Mus musculus DNA-directed RNA polymerase II subunit RPB2 (Polr2b) (entries 1 to 170 of 340)

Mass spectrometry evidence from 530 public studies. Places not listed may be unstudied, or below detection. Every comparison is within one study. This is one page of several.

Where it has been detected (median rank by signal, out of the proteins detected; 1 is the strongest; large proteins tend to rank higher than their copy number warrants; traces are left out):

* induced regulatory T cells	#260 of 3800 (1 study)
* activated CD4+ T cells	#280 of 4600 (2 studies, 280 to 290)
* spinal cord stem cell cultures	#300 of 4900 (1 study)
* embryo head	#390 of 7400 (1 study)
* lymph node T cells	#400 of 7000 (1 study)
* spermatogonia	#380 of 5900 (2 studies, 240 to 520)
* mast cells	#400 of 6600 (1 study)
* NSC-34 cells	#410 of 6300 (1 study)
* N9 microglia	#430 of 6300 (1 study)
* spermatocytes	#500 of 7000 (1 study)
* spleen B cells	#480 of 5900 (2 studies, 480 to 490)
* dendritic cells	#150 of 560 (1 study)
* colon epithelium (Mus musculus with Citrobacter rodentium)	#540 of 6300 (1 study)
* retinal progenitor cells	#480 of 4700 (1 study)
* B cells	#550 of 6000 (3 studies, 530 to 580)
* anterior presomitic mesoderm	#630 of 7500 (1 study)
* posterior presomitic mesoderm	#630 of 7400 (1 study)
* cortical astrocytes	#610 of 6500 (1 study)
* MH22a cells	#600 of 6300 (1 study)
* somites	#660 of 7500 (1 study)
* blood progenitor cells	#700 of 8300 (1 study)
* B16-F10 cells	#700 of 7400 (1 study)
* naive CD4+ T cells	#490 of 3500 (4 studies, 220 to 950)
* cortical neurons (Mus musculus with West Nile virus)	#600 of 4800 (1 study)
* bone marrow pro/pre-B cells	#560 of 4200 (1 study)
* activated B cells	#790 of 7800 (2 studies, 700 to 870)
* naive CD8+ T cells	#640 of 4700 (2 studies, 510 to 780)
* B16 cells	#700 of 5600 (1 study)
* LLC cells	#700 of 5500 (1 study)
* gastruloids	#690 of 5000 (1 study)
* dorsal root ganglion macrophages	#430 of 1900 (1 study)
* cytotoxic T cells	#820 of 6600 (5 studies, 780 to 1100)
* neocortex	#740 of 5100 (1 study)
* activated splenocytes	#730 of 5000 (1 study)
* Th2 cells	#880 of 7200 (2 studies, 820 to 930)
* kidney medullary cells	#670 of 4200 (1 study)
* ML-1 cells	#880 of 7000 (1 study)
* embryo	#820 of 5700 (1 study)
* head	#850 of 5800 (1 study)
* alveolar type 2 cells	#690 of 3700 (1 study)
* CD4+ T cells	#920 of 6600 (8 studies, middle half 690 to 1300)
* glomeruli	#1100 of 9700 (1 study)
* lung adenocarcinoma cells	#870 of 5500 (1 study)
* T cells	#830 of 5100 (4 studies, 450 to 1300)
* fibroblasts	#970 of 6400 (2 studies, 890 to 1000)
* spinal cord neural stem cells	#900 of 5400 (1 study)
* MutuDC cells	#980 of 6400 (1 study)
* lineage-negative bone marrow cells	#780 of 4000 (1 study)
* mIMCD-3 cells	#900 of 5100 (2 studies, 510 to 1300)
* preMegE bone marrow progenitors	#820 of 4200 (1 study)
* T-cell blasts	#820 of 4100 (1 study)
* ovary	#1100 of 6900 (2 studies, 770 to 1400)
* Th17 cells	#880 of 4600 (2 studies, 540 to 1200)
* forebrain excitatory neurons	#900 of 4700 (1 study)
* peritoneal mast cells	#930 of 4700 (1 study)
* muscle satellite cells	#700 of 2700 (1 study)
* embryonic stem cells	#960 of 4900 (26 studies, middle half 700 to 1100)
* Ba/F3 cells	#960 of 4900 (3 studies, 900 to 980)
* preCFU-E bone marrow progenitors	#910 of 4400 (1 study)
* AML cells	#1000 of 5600 (1 study)
* pancreatic epithelial cells	#1000 of 5400 (1 study)
* E0771 cells	#1100 of 6000 (1 study)
* CGR8 cells	#1100 of 6000 (1 study)
* LM3 cells	#1100 of 5800 (1 study)
* bone marrow monocytes	#920 of 4100 (1 study)
* CD8+ T cells	#1200 of 6500 (14 studies, middle half 750 to 1400)
* MEF cells	#1000 of 5100 (1 study)
* Pfa1 cells	#930 of 4100 (1 study)
* lung tumor	#1000 of 5000 (2 studies, 630 to 1400)
* round spermatids	#1200 of 6100 (2 studies, 640 to 1700)
* tail tendon	#710 of 2300 (1 study)
* colon epithelial cells	#1000 of 4700 (5 studies, 590 to 1900)
* forebrain	#1300 of 7600 (1 study)
* marginal zone B cells	#1100 of 4900 (1 study)
* splenic marginal zone B cells	#1100 of 4900 (1 study)
* neural progenitor cells	#1100 of 4600 (2 studies, 1000 to 1100)
* colon (Mus musculus with Citrobacter rodentium)	#1100 of 4700 (1 study)
* leukemia stem cells	#1300 of 6100 (2 studies, 1100 to 1500)
* liver endothelial cells	#1000 of 4100 (1 study)
* bone marrow neutrophils	#1000 of 4000 (3 studies, 940 to 1700)
* cortical neurons	#1300 of 5800 (6 studies, 710 to 2300)
* MIN6 cells	#1500 of 8300 (1 study)
* lung tumor-derived cells	#720 of 1800 (1 study)
* thymus	#1500 of 7800 (3 studies, 1100 to 1900)
* immortalized macrophages	#1200 of 4900 (1 study)
* Hoxb8-FL cells	#880 of 2600 (1 study)
* natural killer cells	#1200 of 4600 (2 studies, 840 to 1500)
* skin fibroblasts	#1300 of 5400 (1 study)
* lung neutrophils	#1100 of 4000 (2 studies, 860 to 1400)
* C2C12 cells	#1400 of 6100 (2 studies, 880 to 1900)
* EpH4 cells	#750 of 1800 (1 study)
* glomerular endothelial cells	#1100 of 4000 (1 study)
* ileum	#1400 of 6100 (1 study)
* pancreatic cancer organoids	#1300 of 5100 (1 study)
* podocytes	#1300 of 5500 (2 studies, 1200 to 1400)
* BV-2 cells	#1400 of 6100 (4 studies, 890 to 2600)
* preosteoclasts	#1300 of 5600 (1 study)
* primary myoblasts	#1300 of 5000 (2 studies, 910 to 1600)
* cortical cultures	#1200 of 4200 (1 study)
* bEnd.3 cells	#1400 of 5600 (1 study)
* muscle stem cells	#1400 of 5900 (2 studies, 1100 to 1700)
* IMG microglial cells	#1600 of 7700 (2 studies, 1300 to 1900)
* hepatoma cells	#1700 of 8600 (1 study)
* embryonic cerebral cortex	#1400 of 6200 (2 studies, 1200 to 1700)
* osteoclasts	#1100 of 3400 (1 study)
* pluripotent stem cells	#1600 of 7000 (1 study)
* neural retina	#1500 of 6200 (2 studies, 1200 to 1700)
* peritoneal exudate cells	#1300 of 4700 (1 study)
* BMA3.1A7 cells	#1400 of 5500 (1 study)
* mini-oocytes	#1500 of 6000 (1 study)
* iKras PDAC cells	#1400 of 5100 (1 study)
* blastocyst	#1300 of 4400 (3 studies, 710 to 2400)
* spinal cord macrophages	#1800 of 8400 (1 study)
* J774A.1 cells	#1500 of 5900 (1 study)
* NIH-3T3 cells	#1400 of 4900 (7 studies, 950 to 1700)
* distal colon	#1500 of 6000 (1 study)
* RAW264.7 cells	#1400 of 5100 (4 studies, 1100 to 1900)
* mesangial cells	#1200 of 3500 (1 study)
* neural stem cells	#1300 of 4000 (3 studies, 980 to 1800)
* CLU177 cells	#1300 of 4100 (1 study)
* cancer-associated fibroblasts	#1500 of 5500 (1 study)
* small cell lung cancer cells	#1500 of 5700 (1 study)
* cardiac outflow tract	#1600 of 6200 (1 study)
* Neuro-2a cells	#1700 of 6900 (3 studies, 1100 to 2300)
* kidney glomerulus	#1900 of 8800 (1 study)
* proximal colon	#1600 of 5900 (1 study)
* testis	#1600 of 5900 (7 studies, 740 to 3000)
* immortalized bone marrow-derived macrophages	#1500 of 5100 (3 studies, 1200 to 1800)
* spleen	#1700 of 6600 (11 studies, middle half 1300 to 1900)
* splenic CD4+ T cells	#860 of 1700 (1 study)
* neuroblastoma tumor	#1900 of 8200 (2 studies, 1600 to 2200)
* liver sinusoidal endothelial cells	#1700 of 6500 (1 study)
* alveolar macrophages	#1400 of 4000 (1 study)
* pre-B cells	#1200 of 3000 (2 studies, 1000 to 1400)
* embryonic fibroblasts	#1600 of 5500 (23 studies, middle half 1200 to 2000)
* blood basophils	#1300 of 3700 (1 study)
* hematopoietic progenitor cells	#1800 of 6600 (1 study)
* dentate gyrus granule cell layer	#1300 of 3700 (1 study)
* diaphragm	#1700 of 6100 (1 study)
* intestinal organoids	#1500 of 4600 (3 studies, 1000 to 1900)
* bone marrow	#1900 of 7600 (2 studies, 1800 to 2100)
* inhibitory forebrain neurons	#1400 of 3800 (1 study)
* cortical cultures (Mus musculus with Human alphaherpesvirus 1)	#1400 of 4100 (1 study)
* tenocytes	#1800 of 6200 (1 study)
* cardiac endothelial cells	#1100 of 2100 (1 study)
* cortical thymic epithelial cells	#1300 of 2900 (1 study)
* microglia	#1800 of 6000 (9 studies, middle half 1400 to 2200)
* Hoxb8 progenitor cells	#1600 of 4800 (1 study)
* nucleus pulposus	#1500 of 4300 (1 study)
* lung fibroblasts	#2000 of 7100 (1 study)
* CT26 cells	#1100 of 2100 (1 study)
* hepatocytes	#1900 of 6600 (3 studies, 1600 to 2300)
* small intestine	#1900 of 6000 (2 studies, 1500 to 2200)
* heart left ventricle	#1700 of 5100 (2 studies, 1400 to 2000)
* GT1-7 cells	#1600 of 4200 (1 study)
* Pfa1 embryonic fibroblasts	#1300 of 2800 (1 study)
* NCU10K cells	#1500 of 3600 (1 study)
* pericytes	#1700 of 5000 (1 study)
* brain endothelial cells	#1800 of 5500 (3 studies, 600 to 3200)
* gastric epithelial cells	#1600 of 4400 (1 study)
* bone marrow-derived macrophages	#2000 of 6100 (9 studies, middle half 1200 to 2300)
* back skin	#1500 of 3600 (1 study)
* γδT17 cells	#2000 of 6100 (1 study)
* retina	#1700 of 4500 (9 studies, middle half 1400 to 1800)
* Y1 cells	#1500 of 3400 (1 study)
* blood myeloid cells	#2000 of 6000 (1 study)
* glomerulus	#1900 of 5100 (4 studies, 1600 to 2200)
* thalamus	#2500 of 8800 (1 study)
* peritoneal macrophages	#2200 of 6800 (1 study)
* lung	#2200 of 6300 (15 studies, middle half 2000 to 2600)